Title: Zinc finger CCCH domain-containing protein 7A (ZC3H7A) in Sus scrofa

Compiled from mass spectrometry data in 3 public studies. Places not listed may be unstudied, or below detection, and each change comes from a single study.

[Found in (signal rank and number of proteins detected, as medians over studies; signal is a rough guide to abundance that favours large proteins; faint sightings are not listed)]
duodenum | #2200 of 3500 (1 study)
pancreas | #3600 of 6900 (1 study)
anterior pituitary cells | #4200 of 6400 (1 study)